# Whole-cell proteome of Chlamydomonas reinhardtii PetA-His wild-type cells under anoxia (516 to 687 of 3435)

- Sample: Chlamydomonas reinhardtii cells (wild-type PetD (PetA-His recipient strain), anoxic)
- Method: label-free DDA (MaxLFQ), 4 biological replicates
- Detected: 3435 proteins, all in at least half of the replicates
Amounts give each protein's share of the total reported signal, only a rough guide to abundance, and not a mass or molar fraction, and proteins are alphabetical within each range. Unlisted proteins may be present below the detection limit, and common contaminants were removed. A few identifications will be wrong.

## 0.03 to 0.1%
symbol	name
CHLRE_01g020305v5	SDH4 Succinate dehydrogenase subunit D
CHLRE_01g031100v5	TEF30 conserved expressed protein, SHOOT1 homolog
CHLRE_01g036400v5	Short-chain dehydrogenase/reductase
CHLRE_02g091700v5	RIB72 Protofilament ribbon protein of flagellar microtubules aka Cre02.g091700_4532.1 aka Cre02.g091700_4532.2
CHLRE_02g098450v5	EIF2G eIF2 gamma subunit aka Cre02.g098450_4532.1
CHLRE_02g107300v5	DPS1 Dihydrodipicolinate synthase aka Cre02.g107300_4532.1
CHLRE_02g143200v5	TSA1 Alanyl-tRNA-synthetase aka Cre02.g143200_4532.1
CHLRE_02g145800v5	MDY3 NAD-dependent malate dehydrogenase aka MDH3 aka Cre02.g145800_4532.1
CHLRE_03g146167v5	Uncharacterized protein
CHLRE_03g160500v5	TSK1 Lysyl-tRNA synthetase
CHLRE_03g172950v5	PUS21 TruB family RNA pseudouridine synthase aka Cre03.g172950_4532.7 aka Cre03.g172950_4532.8
CHLRE_03g177200v5	CRB3 RNA-binding protein C3, CELF family, subunit of CHLAMY1
CHLRE_03g190100v5	EIF3B Eukaryotic translation initiation factor 3, subunit B aka Cre03.g190100_4532.1
CHLRE_03g193750v5	GCST Glycine cleavage system, T protein aka GCST1 aka Cre03.g193750_4532.1
CHLRE_03g198950v5	CGL30 Conserved in the Green Lineage aka Cre03.g198950_4532.1
CHLRE_04g214502v5	UGE UDP-D-glucose/UDP-D-galactose 4-epimerase 5 aka UGE1 aka Cre04.g214502_4532.1
CHLRE_04g223850v5	HEL23 Cytoplasmic DExD/H-box RNA helicase aka Cre04.g223850_4532.1
CHLRE_06g269450v5	EIF3G Eukaryotic translation initiation factor 3, subunit G aka Cre06.g269450_4532.1
CHLRE_06g273700v5	HCF136 Photosystem II stability/assembly factor HCF136 aka Cre06.g273700_4532.2
CHLRE_06g278162v5	PHC3 Pherophorin-chlamydomonas homolog 3 aka Cre06.g278162_4532.1 aka Cre06.g278162_4532.2
CHLRE_06g279150v5	TSD2 Aspartyl-tRNA synthetase aka Cre06.g279150_4532.1
CHLRE_06g308850v5	Uncharacterized protein
CHLRE_09g401886v5	__unknown protein__ aka Cre09.g401886_4532.1
CHLRE_09g410650v5	HIS1 N-5-phosphoribosyl-ATP transferase aka Cre09.g410650_4532.1
CHLRE_10g429100v5	__unknown protein__
CHLRE_10g433600v5	__unknown protein__ aka Cre10.g433600_4532.1
CHLRE_10g451950v5	AAT1 Alanine aminotransferase aka Cre10.g451950_4532.1 aka Cre10.g451950_4532.3 aka Cre10.g451950_4532.2
CHLRE_11g477950v5	__unknown protein__ aka Cre11.g477950_4532.1
CHLRE_12g493950v5	PRPS13 Chloroplast ribosomal protein S13 aka Cre12.g493950_4532.1
CHLRE_12g520200v5	CPL8 Conserved in the Plant Lineage aka Cre12.g520200_4532.2
CHLRE_12g526800v5	6-phosphogluconate dehydrogenase, decarboxylating aka Cre12.g526800_4532.3
CHLRE_12g533550v5	PYK1 Pyruvate kinase aka Cre12.g533550_4532.1
CHLRE_12g537581v5	__unknown protein__
CHLRE_12g543350v5	FDH2 Formaldehyde dehydrogenase
CHLRE_12g544114v5	CYN20-6 Cyclophilin
CHLRE_12g552200v5	STA4 Starch phosphorylase aka PHOB1 aka Cre12.g552200_4532.1
CHLRE_13g567950v5	STA1 ADP-glucose pyrophosphorylase large subunit aka AGP1 aka Cre13.g567950_4532.1
CHLRE_13g568900v5	RPL17 Cytosolic 80S ribosomal protein L17 aka Cre13.g568900_4532.1
CHLRE_16g651550v5	MTT1 Mitochondrial transcription termination factor aka Cre16.g651550_4532.1
CHLRE_16g673001v5	LCI2 Low-CO2 inducible protein aka FAD4 aka Cre16.g673001_4532.1
CHLRE_16g673729v5	CPN11 Chaperonin 11, probably chloroplastic aka Cre16.g673729_4532.1
CHLRE_16g677000v5	HSP70E Heat shock protein 70E
CHLRE_16g680700v5	__unknown protein__ aka Cre16.g680700_4532.1
CHLRE_17g697650v5	__unknown protein__
CHLRE_17g705000v5	FAP223 Flagellar Associated Protein 223 aka Cre17.g705000_4532.1 aka Cre17.g705000_4532.2
CHLRE_17g713450v5	HTB31 Histone H2B aka Cre17.g713450_4532.1
CHLRE_17g726850v5	Similar to Sjogren Syndrome Antigen A2 aka Cre17.g726850_4532.1
Cre07.g341600.t2.1	CGE1 GrpE nucleotide release factor aka Cre07.g341600_4532.2
Cre07.g356350.t1.1	DXS1 1-deoxy-D-xylulose 5-phosphate synthase, chloroplast precursor aka Cre07.g356350_4532.1 aka Cre07.g356350_4532.3 aka Cre07.g356350_4532.2
Cre10.g459200.t1.2	PMA2 P-type ATPase/cation transporter, plasma membrane aka Cre10.g459200_4532.3 aka Cre10.g459200_4532.2
RPL44	Large ribosomal subunit protein eL42

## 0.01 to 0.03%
gene or accession	protein
ALB3.2	Inner membrane ALBINO3-like protein 2, chloroplastic
CFAP20	Cilia- and flagella-associated protein 20
CHLRE_01g000350v5	possible oxidoreductase
CHLRE_01g015000v5	NAGK1 Acetylglutamate kinase aka Cre01.g015000_4532.1
CHLRE_01g016300v5	CAM3 Calmodulin-like protein aka Cre01.g016300_4532.1
CHLRE_01g026450v5	SRS1 Serine/arginine-rich pre-mRNA splicing factor aka Cre01.g026450_4532.3 aka Cre01.g026450_4532.2
CHLRE_01g037850v5	BCC2 Acetyl-CoA biotin carboxyl carrier aka Cre01.g037850_4532.1 aka Cre01.g037850_4532.2
CHLRE_01g044600v5	__unknown protein__
CHLRE_01g048950v5	PYR5 Uridine 5'- monophosphate synthase
CHLRE_01g050100v5	DPD1 Diaminopimelate decarboxylase aka Cre01.g050100_4532.1
CHLRE_01g055453v5	ALS2 Acetolactate synthase, small subunit aka Cre01.g055453_4532.1
CHLRE_02g082250v5	HSK2 Homoserine kinase aka Cre02.g082250_4532.1 aka Cre02.g082250_4532.2
CHLRE_02g088000v5	PHB1 Prohibitin aka POC17 aka Cre02.g088000_4532.1
CHLRE_02g095146v5	__unknown protein__
CHLRE_02g108450v5	FAP280 Flagellar Associated Protein 280, transcriptional coactivator-like aka Cre02.g108450_4532.1
CHLRE_02g111450v5	TEF4 Rhodanese-like protein aka Cre02.g111450_4532.1
CHLRE_02g142800v5	TRXz thioredoxin-related protein aka TRXZ1 aka Cre02.g142800_4532.1
CHLRE_03g168450v5	CCT8 T-complex protein 1, theta subunit aka Cre03.g168450_4532.1
CHLRE_03g176250v5	ATPVD1 Vacuolar ATP synthase subunit D aka Cre03.g176250_4532.1
CHLRE_03g178450v5	CPN10 Chaperonin 10 aka Cre03.g178450_4532.1
CHLRE_03g182450v5	__unknown protein__ aka Cre03.g182450_4532.1
CHLRE_03g189400v5	TSS2 Seryl-tRNA(Sec) synthetase aka Cre03.g189400_4532.1
CHLRE_03g194200v5	PDH2 Pyruvate dehydrogenase E1 beta subunit aka Cre03.g194200_4532.1 aka Cre03.g194200_4532.2 aka Cre03.g194200_4532.3
CHLRE_03g204601v5	FAP278 Flagellar Associated Protein 278
CHLRE_03g208050v5	HAD1 3-hydroxyacyl-[acyl-carrier-protein] dehydratase
CHLRE_04g213250v5	__unknown protein__ aka Cre04.g213250_4532.2
CHLRE_04g213761v5	__unknown protein__
CHLRE_04g217932v5	PRPL35 Chloroplast ribosomal protein L35 aka Cre04.g217932_4532.1
CHLRE_04g217934v5	__unknown protein__
CHLRE_05g234638v5	__unknown protein__ aka Cre05.g234638_4532.1 aka Cre05.g234638_4532.2
CHLRE_05g238650v5	PHC5 Pherophorin-chlamydomonas homolog 5
CHLRE_05g242300v5	EIF3D Eukaryotic translation initiation factor 3, subunit D aka Cre05.g242300_4532.1 aka Cre05.g242300_4532.2
CHLRE_05g242858v5	__unknown protein__
CHLRE_05g245950v5	DRP1 Dynamin-related GTPase aka Cre05.g245950_4532.1
CHLRE_06g249250v5	RPL7AE Cytosolic 80S ribosomal protein L7ae aka Cre06.g249250_4532.1
CHLRE_06g263300v5	__unknown protein__ aka Cre06.g263300_4532.1
CHLRE_06g269950v5	CDC48 Cell Division Cycle protein 48 aka Cre06.g269950_4532.1 aka Cre06.g269950_4532.2
CHLRE_06g278255v5	__unknown protein__ aka Cre06.g278255_4532.1
CHLRE_06g284100v5	RHP1 Rhesus protein, CO2-responsive aka Cre06.g284100_4532.1 aka Cre06.g284100_4532.5 aka Cre06.g284100_4532.3 aka Cre06.g284100_4532.2 aka Cre06.g284100_4532.4
CHLRE_06g293150v5	PGM12 Phosphoglycerate mutase aka Cre06.g293150_4532.1
CHLRE_06g293582v5	TSL2 Putative leucyl-tRNA synthetase
CHLRE_06g293850v5	Uncharacterized protein
CHLRE_06g294650v5	AGT1 Alanine-glyoxylate transaminase aka Cre06.g294650_4532.1
CHLRE_06g310750v5	COPG1 Gamma subunit of COP-I complex aka Cre06.g310750_4532.1 aka Cre06.g310750_4532.2
CHLRE_07g318750v5	PURM Aminoimidazole Ribonucleotide synthetase aka PURM1 aka Cre07.g318750_4532.1
CHLRE_07g327350v5	CDPK8 Calcium/calmodulin-dependent protein kinase aka Cre07.g327350_4532.1
CHLRE_07g327400v5	NUO9 NADH:ubiquinone oxidoreductase ND9 subunit aka Cre07.g327400_4532.1
CHLRE_07g349350v5	__unknown protein__ aka Cre07.g349350_4532.1 aka Cre07.g349350_4532.2
CHLRE_07g357350v5	GLB1 Nitrogen regulatory protein PII aka Cre07.g357350_4532.1
CHLRE_08g364800v5	__unknown protein__ aka Cre08.g364800_4532.1
CHLRE_09g386758v5	ALS1 Acetolactate synthase, large subunit aka Cre09.g386758_4532.1 aka Cre09.g386758_4532.2 aka Cre09.g386758_4532.5
CHLRE_09g393765v5	LysM domain-containing protein
CHLRE_09g396650v5	PAT2 Phosphate acetyltransferase aka Cre09.g396650_4532.1
CHLRE_09g402950v5	CGL21 Conserved in the Green Lineage aka Cre09.g402950_4532.1
CHLRE_09g405850v5	NUO7 NADH:ubiquinone oxidoreductase 49 kDa ND7 subunit aka Cre09.g405850_4532.3 aka Cre09.g405850_4532.4 aka Cre09.g405850_4532.2
CHLRE_09g406600v5	__unknown protein__ aka Cre09.g406600_4532.1 aka Cre09.g406600_4532.2
CHLRE_10g420700v5	ATP15 Mitochondrial F1F0 ATP synthase epsilon subunit aka Cre10.g420700_4532.1
CHLRE_10g427250v5	PRO1 Profilin aka Cre10.g427250_4532.1
CHLRE_10g427700v5	HEL47 DEAD box ATP-dependent RNA helicase aka Cre10.g427700_4532.1 aka Cre10.g427700_4532.4
CHLRE_10g434200v5	__unknown protein__ aka Cre10.g434200_4532.1
CHLRE_10g434450v5	NUOA9 NADH:ubiquinone oxidoreductase 39 kDa subunit aka Cre10.g434450_4532.2
CHLRE_10g440050v5	CSP41A Chloroplast stem-loop-binding protein 41a aka Cre10.g440050_4532.1
CHLRE_10g447100v5	__unknown protein__ aka MRPS105 aka Cre10.g447100_4532.1
CHLRE_10g456050v5	AGG3 Paralog aka AGG6 aka Cre10.g456050_4532.1 aka Cre10.g456050.t1.2 aka Cre10.g456050_4532.2 aka Cre10.g456050_4532.3
CHLRE_11g476550v5	ADH11 Alcohol dehydrogenase aka Cre11.g476550_4532.1
CHLRE_11g478100v5	__unknown protein__ aka Cre11.g478100_4532.1
CHLRE_12g489750v5	FAP52 Flagellar Associated Protein 52 aka Cre12.g489750_4532.1
CHLRE_12g500950v5	CLPP4 active subunit of the chloroplast ClpP complex aka Cre12.g500950_4532.1
CHLRE_12g505850v5	CPN23 Chaperonin 23 aka Cre12.g505850_4532.1
CHLRE_12g514750v5	CIS1 Citrate synthase, mitochondrial aka Cre12.g514750_4532.1
CHLRE_12g515650v5	EIF3K Eukaryotic translation initiation factor 3, subunit K aka Cre12.g515650_4532.1
CHLRE_12g520600v5	PRPS6 Chloroplast Ribosomal Protein S6 aka Cre12.g520600_4532.1
CHLRE_12g542350v5	Universal Stress-Domain Containing Protein aka Cre12.g542350_4532.1
CHLRE_12g546050v5	DXR1 1-deoxy-D-xylulose 5-phosphate reductoisomerase, chloroplast precursor aka Cre12.g546050_4532.1
CHLRE_12g553678v5	__unknown protein__
CHLRE_13g562850v5	THF1 Chloroplast-localized protein similar to Arabidopsis Thylakoid Formation1 aka Cre13.g562850_4532.1
CHLRE_13g564250v5	EIF3A Eukaryotic translation initiation factor 3, subunit A
CHLRE_13g567850v5	__unknown protein__ aka Cre13.g567850_4532.1
CHLRE_13g569500v5	__unknown protein__ aka Cre13.g569500_4532.1 aka Cre13.g569500.t2.1
CHLRE_13g573250v5	__unknown protein__ aka Cre13.g573250_4532.1
CHLRE_13g587050v5	ERF1 Eukaryotic release factor aka Cre13.g587050_4532.1
CHLRE_13g590750v5	HTB21 Histone H2B aka Cre13.g590750_4532.1
CHLRE_14g616100v5	FKB53 Peptidyl-prolyl cis-trans isomerase, FKBP-type aka Cre14.g616100_4532.1
CHLRE_14g617826v5	__unknown protein__ aka NUOA11 aka Cre14.g617826_4532.1
CHLRE_14g620300v5	ASB1 Anthranilate synthase, beta subunit aka Cre14.g620300_4532.1
CHLRE_15g635067v5	__unknown protein__
CHLRE_15g636050v5	CPLD31 Conserved in the Plant Lineage and Diatoms aka Cre15.g636050_4532.1
CHLRE_15g641200v5	MCP28 Mitochondrial substrate carrier protein aka UCP2C aka Cre15.g641200_4532.1
CHLRE_16g650600v5	MST1 Mastigoneme-like flagellar protein aka Cre16.g650600_4532.1
CHLRE_16g654500v5	EIF3F Eukaryotic translation initiation factor 3, subunit F aka Cre16.g654500_4532.1
CHLRE_16g676314v5	EIF3H Eukaryotic translation initiation factor 3, subunit H aka Cre16.g676314_4532.1
CHLRE_16g679550v5	FAP277 Flagellar Associated Protein 277
CHLRE_16g689087v5	related to reticulon aka RTN1 aka Cre16.g689087_4532.1 aka Cre16.g689087_4532.3
CHLRE_16g690431v5	__unknown protein__ aka Cre16.g690431_4532.1 aka Cre16.g690431.t2.1 aka Cre16.g690431_4532.2 aka Cre16.g690431_4532.3 aka Cre16.g690431_4532.4
CHLRE_17g701500v5	DNJ1 DnaJ-like protein aka Cre17.g701500_4532.1
CHLRE_17g707050v5	UAF5 U2 snRNP auxiliary factor associated protein aka Cre17.g707050_4532.1
CHLRE_17g710150v5	RPT4 26S proteasome regulatory subunit aka Cre17.g710150_4532.1
CHLRE_17g711750v5	HTB30 Histone H2B aka Cre17.g711750_4532.1
CHLRE_17g715500v5	__unknown protein__ aka Cre17.g715500_4532.1
CHLRE_17g734900v5	__unknown protein__
CHLRE_17g741000v5	__unknown protein__ aka Cre17.g741000_4532.1
CHLRE_17g741450v5	CPN60B1 Chaperonin 60B1 aka Cre17.g741450_4532.1
CHLRE_18g749497v5	__unknown protein__ aka Cre18.g749497_4532.1
Cre01.g018800.t1.2	
Cre01.g052250.t1.2	TRXx Thioredoxin x, chloroplastic aka TRXX1 aka Cre01.g052250_4532.1
Cre01.g066552.t1.1	__unknown protein__ aka TRXF1 aka Cre01.g066552_4532.1
Cre02.g085450.t1.2	CPX1 Coproporphyrinogen III oxidase aka Cre02.g085450_4532.1
Cre02.g087700.t1.2	APX1 ascorbate peroxidase aka Cre02.g087700_4532.1
Cre06.g251500.t1.2	SPS1 Spermine synthase aka Cre06.g251500_4532.1
Cre06.g268600.t1.2	NAB1 Nucleic acid binding protein aka Cre06.g268600_4532.2
Cre06.g275900.t1.2	HON3 Histone H1 aka Cre06.g275900_4532.1
Cre09.g393150.t1.2	FOX1 Multicopper ferroxidase aka Cre09.g393150_4532.1 aka Cre09.g393150_4532.2
Cre09.g415850.t1.2	CAG3 Gamma carbonic anhydrase aka Cre09.g415850_4532.1
Cre12.g507650.t1.2	CDJ1 Chloroplast DnaJ-like protein aka Cre12.g507650_4532.1 aka Cre12.g507650.t2.1
Cre12.g546550.t1.1	FEA1 Fe-assimilation protein aka Cre12.g546550_4532.1
Cre15.g638500.t1.2	CYC1 Ubiquinol:cytochrome c oxidoreductase cytochrome c1
Cre16.g656400.t1.2	SQD1 UDP-sulfoquinovose synthase aka Cre16.g656400_4532.1
CreCp.g802327_4532.1	atpI ATPase IV subunit
CreMt.g802339_4532.1	nad5 NADH dehydrogenase subunit 5
THI1	Thiamine thiazole synthase, chloroplastic
YPTC1	GTP-binding protein YPTC1